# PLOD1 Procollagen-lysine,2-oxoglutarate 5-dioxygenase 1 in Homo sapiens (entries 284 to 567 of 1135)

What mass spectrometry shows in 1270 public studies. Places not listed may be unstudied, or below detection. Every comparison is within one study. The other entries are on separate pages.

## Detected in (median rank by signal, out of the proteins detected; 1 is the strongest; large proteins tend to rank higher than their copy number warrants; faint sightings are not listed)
BT-20 cells; #1200 of 6000 (2 studies, 590 to 1900)
MelJuSo cells; #1100 of 5000 (2 studies, 1100 to 1200)
SK-HEP-1 cells; #960 of 3600 (1 study)
TEX cells; #1300 of 6800 (1 study)
HT-1080 cells; #1100 of 5000 (5 studies, 690 to 1900)
intracellular in epithelial cells (Pseudomonas aeruginosa with Homo sapiens); #1000 of 4200 (1 study)
Hep3B2.1-7 cells; #1300 of 6600 (1 study)
cervical squamous cell carcinoma cells; #1300 of 6300 (1 study)
kidney organoids; #1000 of 3800 (2 studies, 930 to 1100)
HK-2 cells (Homo sapiens with Severe acute respiratory syndrome coronavirus 2); #1100 of 4300 (1 study)
Ewing sarcoma xenograft tumors (Homo sapiens with Mus musculus); #1200 of 5600 (1 study)
143B cells; #1100 of 4500 (1 study)
HFE cells; #660 of 1700 (1 study)
Kasumi-1 cells; #1100 of 4500 (3 studies, 830 to 2000)
pancreas; #1300 of 6400 (2 studies, 1000 to 1600)
2102Ep cells; #930 of 3200 (1 study)
cerebrospinal fluid; #540 of 1100 (10 studies, middle half 420 to 690)
C3A cells; #970 of 3400 (1 study)
cultured cancer cells; #1500 of 8300 (1 study)
naive pluripotent stem cells; #1100 of 4300 (1 study)
WM-266-4 cells; #820 of 2500 (1 study)
EGI-1 cells; #1300 of 5800 (1 study)
cardiac microtissue; #960 of 3300 (1 study)
RCC4 cells; #1300 of 6300 (1 study)
neuroepithelial stem cells; #950 of 3200 (1 study)
neural stem cells; #1500 of 8400 (2 studies, 1400 to 1600)
menstrual blood-derived mesenchymal stem cells; #600 of 1300 (1 study)
AC16 cells (Homo sapiens with Severe acute respiratory syndrome coronavirus 2); #1100 of 4400 (1 study)
HCT116 cells; #1300 of 5400 (32 studies, middle half 980 to 1600)
293T cells; #1500 of 7600 (1 study)
gastric cancer cell lines; #1500 of 7500 (1 study)
macrophages; #1000 of 3600 (2 studies, 790 to 1300)
293T cells (Homo sapiens with Severe acute respiratory syndrome coronavirus 2); #1500 of 7600 (1 study)
ovarian tumor; #1500 of 7300 (3 studies, 1300 to 1800)
ovarian clear cell carcinoma cells; #1400 of 6100 (1 study)
Panc-1 cells; #1300 of 5600 (8 studies, middle half 1100 to 1600)
pancreatic tumor stroma; #770 of 1900 (1 study)
RPE1 cells; #970 of 3000 (5 studies, 570 to 1700)
iPSC-derived microglia; #1400 of 6500 (3 studies, 1400 to 1900)
SK-N-BE(2) cells (Homo sapiens with Human alphaherpesvirus 3); #1300 of 5600 (1 study)
QBI-293 cells; #1500 of 7000 (1 study)
pancreatic cancer cells; #1400 of 6300 (3 studies, 300 to 1700)
metastatic pancreatic ductal adenocarcinoma tumor; #1500 of 7000 (1 study)
NCI-H929 cells; #1600 of 8500 (1 study)
Merkel cell carcinoma xenograft tumor (Homo sapiens with Mus musculus); #1800 of 11000 (1 study)
HEK293 Flp-In cells; #1600 of 8400 (1 study)
A431 cells; #1400 of 6200 (4 studies, 870 to 1700)
NLF cells; #1100 of 3600 (1 study)
jejunal enteroids; #1500 of 6700 (1 study)
brown adipocytes; #990 of 3100 (1 study)
colon cancer cells; #1400 of 6100 (1 study)
THP-1 cells (Homo sapiens with Semliki Forest virus); #1300 of 4900 (1 study)
bronchial epithelial cells; #1200 of 4600 (2 studies, 850 to 1600)
THP-1 macrophages; #1300 of 4800 (8 studies, middle half 940 to 1400)
iPSC-derived cardiomyocytes; #1200 of 4600 (8 studies, middle half 690 to 1600)
articular cartilage; #1100 of 3800 (2 studies, 280 to 2000)
MM6 cells; #1400 of 5900 (1 study)
soleus muscle; #1400 of 5800 (1 study)
MDA-MB-231 cells; #1300 of 4600 (36 studies, middle half 780 to 1600)
anterior lens capsule; #1400 of 5500 (1 study)
saliva (microbial community with Homo sapiens); #620 of 1100 (1 study)
U937 cells; #1400 of 5400 (6 studies, 680 to 3000)
MDA-MB-231-LM2 cells; #1400 of 5600 (1 study)
MKN45 cells; #920 of 2400 (1 study)
ECRF24 cells; #1100 of 3300 (1 study)
SW1990 cells; #1600 of 7000 (1 study)
C-33 A cells; #690 of 1400 (1 study)
bile duct; #1300 of 4600 (1 study)
prostate tumor orthograft (Homo sapiens with Mus musculus); #1000 of 3000 (1 study)
brainstem organoids; #1000 of 3000 (1 study)
cultured breast cell line; #1600 of 6900 (1 study)
hCMEC/D3 cells; #1400 of 5500 (2 studies, 1300 to 1600)
RERF-LC-KJ cells; #1100 of 3300 (1 study)
skin tumor; #1500 of 6500 (1 study)
iPSC-derived neural cells; #1700 of 8300 (1 study)
WM239A cells; #1600 of 7200 (1 study)
prostate cancer organoids; #1600 of 7100 (1 study)
MOLM-13 cells; #1300 of 4800 (4 studies, 1000 to 1700)
skeletal muscle fibers; #840 of 1900 (4 studies, 180 to 1500)
92-1 cells; #1000 of 2900 (1 study)
colon organoids; #1700 of 7500 (1 study)
T-REx-293 cells; #1600 of 7100 (2 studies, 1500 to 1800)
PLB-985 cells; #1500 of 5900 (1 study)
microglia; #1700 of 7200 (1 study)
pelvis bone marrow; #1400 of 5500 (1 study)
HAP1 cells; #1600 of 7000 (12 studies, middle half 1300 to 2000)
SiHa cells; #740 of 1400 (1 study)
oral squamous cell carcinoma; #1300 of 4600 (1 study)
SK-MEL-2 cells; #1600 of 6600 (1 study)
neuroblastoma cells; #1200 of 3800 (1 study)
SK-N-BE(2) cells; #1600 of 6600 (2 studies, 1100 to 2100)
LNCaP cells; #1400 of 5000 (8 studies, middle half 1100 to 1800)
iPSC-derived midbrain dopaminergic neurons; #1700 of 6800 (2 studies, 690 to 2700)
cortical organoids; #1400 of 4900 (4 studies, 930 to 3200)
temporal artery; #1300 of 4200 (1 study)
SNU-C5 cells (Homo sapiens with Escherichia coli); #1900 of 9100 (1 study)
medulloblastoma tumor; #1900 of 8300 (1 study)
SH-SY5Y cells; #1800 of 7500 (13 studies, middle half 1300 to 2300)
BLM cells; #1800 of 7700 (1 study)
gingival fibroblasts (Homo sapiens with Human alphaherpesvirus 1); #1500 of 5200 (1 study)
endometrium; #1300 of 4000 (1 study)
NB1 cells; #1900 of 8300 (2 studies)
LNCaP AI cells; #1700 of 6700 (1 study)
SNU-C5 cells; #1900 of 8000 (1 study)
Mono-Mac-6 cells; #1600 of 6000 (1 study)
HEK293 cells; #1700 of 6400 (41 studies, middle half 1300 to 1900)
sputum; #990 of 2200 (2 studies, 910 to 1100)
K029A cells; #1700 of 6600 (1 study)
THP-1 cells; #1500 of 5000 (16 studies, middle half 1300 to 1800)
medulloblastoma; #1900 of 7700 (2 studies, 1800 to 1900)
lung adenocarcinoma cells; #1800 of 7100 (2 studies, 610 to 3000)
NCI-H2030 cells; #1600 of 5600 (2 studies, 1300 to 1900)
monocyte-derived macrophages; #1400 of 4300 (9 studies, middle half 1200 to 1600)
SET-2 cells; #1600 of 5900 (1 study)
H441 cells; #1900 of 7600 (3 studies, 1500 to 2200)
lung tumor; #1500 of 4700 (5 studies, 710 to 2500)
UT-7 cells; #1700 of 5900 (1 study)
pheochromocytoma cells; #1300 of 3600 (1 study)
H1792 cells; #1200 of 2900 (1 study)
trophectoderm-like cells; #2000 of 8600 (1 study)
breast; #1700 of 5900 (3 studies, 1200 to 4100)
OVSAHO cells; #1500 of 5000 (1 study)
hepatic progenitor cells; #1300 of 3400 (1 study)
MV4-11 cells; #1700 of 6300 (6 studies, 1300 to 2900)
UM-UC-3 cells; #1400 of 4100 (2 studies, 820 to 2000)
AsPC-1 cells; #1600 of 5300 (2 studies, 1500 to 1700)
MKN cells; #1000 of 2200 (1 study)
breast tumor; #1400 of 4100 (7 studies, 300 to 2400)
IMR-32 cells; #1200 of 3200 (1 study)
metastatic tumor; #1000 of 2100 (1 study)
MCF10A cells; #1500 of 4500 (10 studies, middle half 1100 to 1800)
intestinal epithelial cell monolayers; #1600 of 5500 (1 study)
HGEK-16 gingival keratinocytes (Homo sapiens with Aggregatibacter aphrophilus with Aggregatibacter actinomycetemcomitans); #1300 of 3300 (1 study)
HBEC3-KT cells; #1500 of 4600 (1 study)
SK-N-BE(2)-C cells; #1500 of 4700 (1 study)
patient-derived glioblastoma cells; #1400 of 4100 (1 study)
induced pluripotent stem cells; #1900 of 7300 (17 studies, middle half 1700 to 2400)
MDA-MB-468 cells; #1700 of 5600 (5 studies, 1300 to 1700)
Caco-2 cells (Homo sapiens with Severe acute respiratory syndrome coronavirus 2); #1600 of 5100 (4 studies, 890 to 2100)
SK-MEL-147 cells; #2000 of 8000 (1 study)
RKO cells; #1600 of 5200 (7 studies, 1400 to 2000)
uterine fluid; #1100 of 2400 (1 study)
KG-1a cells; #1700 of 6000 (1 study)
Calu-3 cells; #1900 of 7400 (2 studies, 1400 to 2500)
HSC-6 cells; #1300 of 3200 (1 study)
iPSC-derived midbrain progenitor cells; #1900 of 6700 (1 study)
Expi293F cells; #1300 of 3400 (1 study)
A549 cells; #1800 of 6300 (26 studies, middle half 1500 to 2400)
HK-2 cells; #1600 of 4600 (2 studies, 1300 to 1800)
head and neck squamous cell carcinoma tumor; #2200 of 9200 (1 study)
Caco-2 cells; #1700 of 5200 (5 studies, 1000 to 2100)
embryonic stem cells; #1900 of 7100 (6 studies, 1300 to 3600)
liver spheroids; #1800 of 5900 (1 study)
KM12C cells; #1900 of 6800 (1 study)
LS1034 cells; #2100 of 7900 (1 study)
brain organoids (Homo sapiens with Oropouche virus); #1700 of 5200 (1 study)
SUIT-2.028 cells; #970 of 1700 (1 study)
LX-2 cells; #2000 of 7300 (2 studies, 1900 to 2100)
LS180 cells; #2400 of 11000 (1 study)
KG-1 cells; #1800 of 6000 (1 study)
Caki-2 cells; #1300 of 3300 (1 study)
cardiac organoids; #1700 of 5200 (2 studies, 1600 to 1800)
embryo; #810 of 1200 (1 study)
aortic valve; #1500 of 3800 (1 study)
skeletal muscle; #1400 of 3300 (2 studies, 910 to 1800)
vertebra bone marrow; #1700 of 5400 (1 study)
hESC-derived organoids; #2000 of 7200 (1 study)
Calu-3 cells (Homo sapiens with Severe acute respiratory syndrome coronavirus 2); #2000 of 7400 (3 studies, 1000 to 2500)
hepatocyte-like cells; #1400 of 3300 (1 study)
sperm; #1400 of 3300 (6 studies, 490 to 1900)
PL-21 cells; #1800 of 5700 (1 study)
thoracic aorta; #2000 of 6800 (1 study)
embryoid bodies; #2000 of 7200 (1 study)
OE33 cells; #1600 of 4600 (2 studies, 910 to 2300)
EOL-1 cells; #1800 of 5900 (1 study)
craniopharyngioma; #1400 of 3600 (1 study)
organotypic epidermis; #2000 of 6700 (1 study)
UPMD2 cells; #1400 of 3200 (1 study)
keratinocytes; #1600 of 4100 (6 studies, 590 to 2000)
skull bone marrow; #1600 of 4300 (1 study)
KM12SM cells; #2000 of 6700 (1 study)
A549 cells (Homo sapiens with Simian adenovirus Y25 with Severe acute respiratory syndrome coronavirus 2); #1900 of 6400 (1 study)
HPAC cells; #1900 of 6100 (1 study)
heart; #1600 of 4200 (3 studies, 1100 to 2800)
placental villi; #1400 of 3200 (1 study)
liver metastasis; #2100 of 7000 (1 study)
H1299 cells; #2100 of 7300 (3 studies, 1800 to 3900)
A549-ACE2 cells; #1900 of 5700 (3 studies, 1600 to 2600)
diffuse intrinsic pontine glioma cells; #1300 of 2600 (1 study)
PANC-1 and stellate cell co-culture; #1100 of 2000 (1 study)
K562 cells; #1900 of 6000 (22 studies, middle half 1300 to 2200)
OCI-Ly1 cells; #2200 of 7900 (1 study)
lung; #1800 of 5300 (6 studies, 880 to 2700)
paraganglioma; #1500 of 3500 (1 study)
KM12 cells; #1900 of 5500 (2 studies, 1800 to 1900)
fibroblastic foci; #1300 of 2700 (1 study)
placenta; #1100 of 2100 (2 studies, 530 to 1700)
intervertebral disc (Homo sapiens with Mycobacterium tuberculosis); #940 of 1400 (1 study)
pancreatic stroma; #1800 of 5300 (1 study)
SK-BR-3 cells; #1700 of 4400 (2 studies, 1300 to 2000)
SW480 cells; #2100 of 6700 (8 studies, middle half 1600 to 2500)
A1847 cells; #1700 of 4400 (1 study)
acute myeloid leukemia cells; #1700 of 4300 (1 study)
HGEK-16 gingival keratinocytes (Homo sapiens with Aggregatibacter actinomycetemcomitans); #1500 of 3300 (1 study)
HGEK-16 gingival keratinocytes (Homo sapiens with Aggregatibacter aphrophilus); #1500 of 3300 (1 study)
esophagus; #1600 of 3800 (2 studies, 1000 to 2200)
induced neurons; #2100 of 6700 (4 studies, 1800 to 2700)
RS4;11 cells; #2000 of 5800 (1 study)
ocular surface; #1000 of 1600 (1 study)
stem cell-derived cerebral organoids; #1900 of 5600 (1 study)
KMS-34 cells; #1800 of 4700 (1 study)
HEK293T cells; #1900 of 5600 (39 studies, middle half 1400 to 2400)
NB4 cells; #1800 of 4900 (2 studies, 1200 to 2400)
colorectal tumor; #1900 of 5100 (4 studies, 1600 to 3400)
HGEK-16 gingival keratinocytes; #1500 of 3100 (1 study)
NBL-S cells; #1600 of 3900 (1 study)
PNT1A cells; #1900 of 5300 (1 study)
HMEC-1 cells; #1500 of 3300 (1 study)
HaCaT cells; #2200 of 7100 (4 studies, 1500 to 2500)
urothelial cells; #2300 of 7500 (1 study)
SKM-1 cells; #2100 of 6000 (1 study)
HL-60 cells; #2000 of 5500 (4 studies, 990 to 2100)
RT-112 cells; #1400 of 2600 (2 studies, 1200 to 1600)
HCC1937 cells; #1700 of 4100 (1 study)
LN-229 cells; #1500 of 2900 (1 study)
SW1463 cells; #2500 of 8600 (1 study)
HT-29 cells; #2300 of 7100 (6 studies, 930 to 3900)
femoral artery; #1700 of 3600 (1 study)
NIH:OVCAR-3 cells; #1900 of 4900 (1 study)
A549 cells (Homo sapiens with Influenza A virus); #2300 of 7100 (4 studies, 1400 to 3000)
neural progenitor cells; #2400 of 7300 (3 studies, 2300 to 3500)
PeTa cells; #1700 of 3700 (1 study)
HEL92.1.7 cells; #2200 of 5800 (1 study)
22Rv1 cells; #2200 of 6000 (5 studies, 450 to 2800)
A549-ACE2 cells (Homo sapiens with Severe acute respiratory syndrome coronavirus 2); #2200 of 5700 (3 studies, 1700 to 2600)
OPM-2 cells; #2600 of 8100 (1 study)
pancreatic neuroendocrine neoplasm; #2400 of 7000 (1 study)
kidney cortex; #2300 of 6200 (1 study)
urothelial cells (Homo sapiens with BK polyomavirus); #2500 of 7500 (1 study)
ES-2 cells; #2000 of 4800 (1 study)
colorectal adenoma; #2300 of 6300 (2 studies, 1500 to 3100)
glioblastoma tumor; #1600 of 3100 (1 study)
HEK293T cells (Homo sapiens with Severe acute respiratory syndrome coronavirus 2); #2100 of 5200 (1 study)
bronchoalveolar lavage fluid; #2000 of 4600 (1 study)
A549 cells (Homo sapiens with Severe acute respiratory syndrome coronavirus 2); #1900 of 4100 (4 studies, 1300 to 2900)
DU145 cells; #2300 of 6200 (2 studies, 2000 to 2700)
H1975 cells; #1600 of 3000 (1 study)
SCC61 cells; #1700 of 3300 (1 study)
LS174T cells; #2300 of 6000 (1 study)
EBC-1 cells; #2500 of 7100 (1 study)
epidermis of skin equivalent; #1800 of 3700 (1 study)
A549 cells (Homo sapiens with Influenza B virus); #2200 of 5300 (1 study)
colorectal cancer organoids; #2400 of 6300 (2 studies, 1900 to 2900)
AML cells; #2300 of 6000 (3 studies, 2300 to 3100)
pancreatic tumor epithelium; #1700 of 3200 (1 study)
peripheral blood leukemia cells; #2300 of 5600 (3 studies, 2100 to 2600)
H9 embryonic stem cells; #2100 of 4600 (1 study)
BT-474 cells; #2300 of 5800 (4 studies, 870 to 3100)
intestine; #1600 of 2600 (1 study)
ML-2 cells; #2300 of 5800 (1 study)
KBM-7 cells; #2700 of 7500 (1 study)
HMy2.C1R cells; #2700 of 7700 (1 study)
KM12L4a cells; #2300 of 5600 (1 study)
iPS cells; #1900 of 3800 (4 studies, 1400 to 2200)
MCF-7 cells; #2500 of 6400 (15 studies, middle half 1900 to 2800)
mature monocyte-derived dendritic cells; #1900 of 3800 (1 study)
RPMI-8226 cells; #2400 of 6200 (2 studies, 1600 to 3300)
placental villi (Homo sapiens with Zika virus); #1800 of 3200 (1 study)
breast cell lines; #1500 of 2300 (1 study)
BE(2)-C cells; #2700 of 7400 (1 study)
tumor; #2500 of 6200 (1 study)
melanoma tumor; #1600 of 2700 (1 study)
rectal cancer; #2000 of 4000 (1 study)
heart left ventricle; #2600 of 6800 (2 studies, 2300 to 2900)
colon; #2200 of 4800 (3 studies, 2000 to 3400)
H4 neuroglioma cells; #1900 of 3500 (1 study)
adrenal gland; #2600 of 6900 (2 studies, 2300 to 3000)
circulating osteoprogenitor cells; #1700 of 2900 (1 study)
HaCaT cells (Homo sapiens with Human alphaherpesvirus 1); #2400 of 5800 (1 study)
ReN-derived astrocytes; #1500 of 2300 (1 study)
iPSC-derived neurons; #2700 of 7400 (4 studies, 1300 to 4000)
skin; #2000 of 4100 (6 studies, 790 to 3300)
differentiated neural progenitor cells; #2500 of 5900 (1 study)
BT12 cells; #1600 of 2400 (1 study)